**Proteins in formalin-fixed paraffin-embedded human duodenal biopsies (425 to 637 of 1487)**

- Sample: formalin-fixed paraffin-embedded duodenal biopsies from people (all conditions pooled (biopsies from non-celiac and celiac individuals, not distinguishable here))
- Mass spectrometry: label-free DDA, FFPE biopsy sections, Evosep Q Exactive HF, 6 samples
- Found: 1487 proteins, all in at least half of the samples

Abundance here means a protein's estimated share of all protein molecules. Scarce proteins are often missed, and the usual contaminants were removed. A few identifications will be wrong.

| symbol | amount (%) | seen in |
| --- | --- | --- |
| RPS20 | 0.027 | 6/6 |
| CAP1 | 0.027 | 6/6 |
| AK3 | 0.026 | 6/6 |
| ITLN1 | 0.026 | 6/6 |
| H2BC21/H2BC11/H2BC3/… | 0.026 | 6/6 |
| HNRNPM | 0.026 | 6/6 |
| SLC5A1 | 0.026 | 6/6 |
| PARK7 | 0.026 | 6/6 |
| EPHX1 | 0.026 | 6/6 |
| COX4I1 | 0.026 | 6/6 |
| NDUFS5 | 0.026 | 6/6 |
| ECI1 | 0.026 | 6/6 |
| CHGA | 0.025 | 6/6 |
| MPST | 0.025 | 6/6 |
| HNRNPR | 0.025 | 6/6 |
| ERP44 | 0.025 | 6/6 |
| AOC3 | 0.025 | 6/6 |
| ACAT1 | 0.024 | 6/6 |
| ECHS1 | 0.024 | 6/6 |
| CDC42 | 0.024 | 6/6 |
| RANBP1 | 0.024 | 6/6 |
| SRSF6/SRSF4 | 0.024 | 6/6 |
| DDAH1 | 0.024 | 6/6 |
| UGT1A1/UGT1A6/UGT1A8/… | 0.024 | 6/6 |
| GBA3 | 0.024 | 6/6 |
| NDUFV2 | 0.024 | 6/6 |
| AKR7A2 | 0.024 | 6/6 |
| LAP3 | 0.024 | 6/6 |
| MSN | 0.024 | 6/6 |
| CCT3 | 0.024 | 6/6 |
| RBBP4/RBBP7 | 0.023 | 6/6 |
| FGA | 0.023 | 6/6 |
| YWHAQ | 0.023 | 6/6 |
| NAPRT | 0.023 | 6/6 |
| PSMA5 | 0.023 | 6/6 |
| PNP | 0.023 | 6/6 |
| FKBP2 | 0.023 | 5/6 |
| UBE2V1/UBE2V2 | 0.023 | 6/6 |
| RBMX/RBMXL1 | 0.023 | 6/6 |
| SNRPB/SNRPN | 0.023 | 6/6 |
| RAB10 | 0.023 | 6/6 |
| APEX1 | 0.022 | 6/6 |
| SPCS2 | 0.022 | 6/6 |
| CSTB | 0.022 | 6/6 |
| PTGR1 | 0.022 | 6/6 |
| CYP3A4/CYP3A7 | 0.022 | 6/6 |
| AIFM1 | 0.022 | 6/6 |
| RPL3 | 0.022 | 6/6 |
| CAPNS1 | 0.022 | 6/6 |
| FTH1 | 0.022 | 6/6 |
| IQGAP1 | 0.021 | 6/6 |
| RPS27L | 0.021 | 6/6 |
| ELAVL1 | 0.021 | 6/6 |
| ADH1A | 0.021 | 6/6 |
| WDR1 | 0.021 | 6/6 |
| CKB | 0.021 | 6/6 |
| FH | 0.021 | 6/6 |
| GPD1 | 0.021 | 6/6 |
| PABPN1/BCL2L2 | 0.021 | 6/6 |
| ABHD14B | 0.021 | 6/6 |
| IDH3A | 0.021 | 6/6 |
| PLIN3 | 0.021 | 6/6 |
| CORO1A | 0.021 | 6/6 |
| HLA-DRB1 | 0.021 | 6/6 |
| CA2 | 0.02 | 6/6 |
| NDUFS8 | 0.02 | 6/6 |
| DPYSL2 | 0.02 | 6/6 |
| TPSAB1/TPSB2/TPSD1 | 0.02 | 6/6 |
| CAPN1 | 0.02 | 6/6 |
| RAB14 | 0.02 | 6/6 |
| UGDH | 0.02 | 6/6 |
| RPS3A | 0.02 | 6/6 |
| SLIRP | 0.02 | 6/6 |
| CRYL1 | 0.02 | 6/6 |
| RPL17 | 0.02 | 6/6 |
| SDHB | 0.02 | 6/6 |
| VDAC2 | 0.02 | 6/6 |
| TPM4 | 0.02 | 6/6 |
| NDUFA2 | 0.02 | 6/6 |
| NDUFA12 | 0.02 | 6/6 |
| MIF | 0.02 | 6/6 |
| CA1 | 0.019 | 6/6 |
| DGAT1 | 0.019 | 6/6 |
| AK2 | 0.019 | 6/6 |
| DDX17 | 0.019 | 6/6 |
| ST13P4/ST13/ST13P5 | 0.019 | 6/6 |
| OGN | 0.019 | 6/6 |
| SAR1B | 0.019 | 6/6 |
| HMGA1 | 0.019 | 6/6 |
| CPA3 | 0.019 | 6/6 |
| EEF1B2 | 0.019 | 6/6 |
| BLVRB | 0.019 | 6/6 |
| ARPC2 | 0.019 | 6/6 |
| EHD2 | 0.019 | 6/6 |
| FKBP3 | 0.019 | 6/6 |
| RPS17 | 0.019 | 6/6 |
| PPP1CC | 0.019 | 6/6 |
| SYPL1 | 0.018 | 6/6 |
| SPCS3 | 0.018 | 6/6 |
| SH3BGRL3 | 0.018 | 5/6 |
| RPL34 | 0.018 | 6/6 |
| ANXA11 | 0.018 | 6/6 |
| DHRS11 | 0.018 | 6/6 |
| COX6B1 | 0.018 | 6/6 |
| SERPINB6 | 0.018 | 6/6 |
| PRPH | 0.018 | 6/6 |
| GLO1 | 0.018 | 6/6 |
| HYOU1 | 0.018 | 6/6 |
| HSD17B10 | 0.018 | 6/6 |
| NDUFS1 | 0.018 | 6/6 |
| HNRNPH1/HNRNPH2 | 0.018 | 6/6 |
| AGR3 | 0.018 | 6/6 |
| SEC23A | 0.018 | 6/6 |
| SEC11C | 0.018 | 6/6 |
| ALDH9A1 | 0.018 | 6/6 |
| COPZ1 | 0.017 | 6/6 |
| NSFL1C | 0.017 | 6/6 |
| PRDX4 | 0.017 | 6/6 |
| GLUD1/GLUD2 | 0.017 | 6/6 |
| PRKAR2A | 0.017 | 6/6 |
| NDUFB9 | 0.017 | 6/6 |
| AHCY | 0.017 | 6/6 |
| GIP | 0.017 | 6/6 |
| KHK | 0.017 | 6/6 |
| MTCH2 | 0.017 | 6/6 |
| SERBP1 | 0.017 | 6/6 |
| FKBP11 | 0.017 | 6/6 |
| GFPT1 | 0.017 | 6/6 |
| ALDH3A2 | 0.017 | 6/6 |
| MYO1A | 0.017 | 6/6 |
| GNAS | 0.017 | 6/6 |
| CLDN3 | 0.017 | 6/6 |
| UGT2B17/UGT2B15 | 0.017 | 6/6 |
| RPL13A/RPL13AP3 | 0.017 | 6/6 |
| OGDH | 0.017 | 6/6 |
| VAMP3/VAMP2 | 0.017 | 6/6 |
| NIPSNAP1 | 0.017 | 6/6 |
| HP1BP3 | 0.017 | 6/6 |
| HMGB1/HMGB1P1 | 0.017 | 6/6 |
| EMILIN1 | 0.016 | 6/6 |
| HDHD3 | 0.016 | 6/6 |
| KCTD12 | 0.016 | 6/6 |
| PPP2R1A | 0.016 | 6/6 |
| PFKL | 0.016 | 6/6 |
| GPA33 | 0.016 | 6/6 |
| CCT4 | 0.016 | 6/6 |
| ACTR2 | 0.016 | 6/6 |
| ME2 | 0.016 | 6/6 |
| COPA | 0.016 | 6/6 |
| UGT2A3 | 0.016 | 6/6 |
| ILF2 | 0.016 | 6/6 |
| ACY1 | 0.016 | 6/6 |
| VPS35 | 0.016 | 6/6 |
| PA2G4 | 0.016 | 6/6 |
| NARS1 | 0.016 | 6/6 |
| ACOX1 | 0.016 | 6/6 |
| ACO1 | 0.016 | 6/6 |
| MUC13 | 0.016 | 6/6 |
| CAPZB | 0.016 | 6/6 |
| RPL18A | 0.016 | 6/6 |
| SLC25A11 | 0.016 | 6/6 |
| TECR | 0.016 | 6/6 |
| SULT1A1 | 0.016 | 6/6 |
| FUS/TAF15 | 0.016 | 6/6 |
| KHSRP | 0.015 | 6/6 |
| C1QBP | 0.015 | 6/6 |
| TRA2B | 0.015 | 6/6 |
| PSMA1 | 0.015 | 6/6 |
| PCBP2 | 0.015 | 6/6 |
| H1-10 | 0.015 | 6/6 |
| SND1 | 0.015 | 6/6 |
| PTBP1 | 0.015 | 6/6 |
| PSMB4 | 0.015 | 6/6 |
| APOC2 | 0.015 | 6/6 |
| XRCC5 | 0.015 | 6/6 |
| FGB | 0.015 | 6/6 |
| RNPEP | 0.015 | 6/6 |
| DNPH1 | 0.015 | 6/6 |
| LRPPRC | 0.015 | 6/6 |
| CCK | 0.015 | 6/6 |
| YBX1 | 0.015 | 6/6 |
| ERP29 | 0.015 | 6/6 |
| RPL21 | 0.015 | 6/6 |
| MAT2B | 0.015 | 6/6 |
| PBLD | 0.014 | 6/6 |
| STIP1 | 0.014 | 6/6 |
| GALM | 0.014 | 6/6 |
| LMAN1 | 0.014 | 6/6 |
| STT3A | 0.014 | 6/6 |
| NONO | 0.014 | 6/6 |
| SLC67A1 | 0.014 | 6/6 |
| FARSA | 0.014 | 6/6 |
| TRA2A | 0.014 | 6/6 |
| FAM3C | 0.014 | 6/6 |
| PDCD6 | 0.014 | 6/6 |
| YWHAG | 0.014 | 6/6 |
| PSMA6 | 0.014 | 6/6 |
| SPTAN1 | 0.014 | 6/6 |
| HLA-B | 0.014 | 6/6 |
| RSU1 | 0.014 | 6/6 |
| RRBP1 | 0.014 | 6/6 |
| CCT5 | 0.014 | 6/6 |
| SLC25A24 | 0.014 | 6/6 |
| CKAP4 | 0.014 | 6/6 |
| NDUFA5 | 0.014 | 6/6 |
| TMT1A | 0.014 | 6/6 |
| S100A16 | 0.014 | 6/6 |
| RPL10/RPL10L | 0.014 | 6/6 |
| CHCHD3 | 0.014 | 6/6 |
| GALK1 | 0.014 | 6/6 |
| TTC38 | 0.014 | 6/6 |
| HMOX1 | 0.014 | 6/6 |
| OCIAD1 | 0.014 | 6/6 |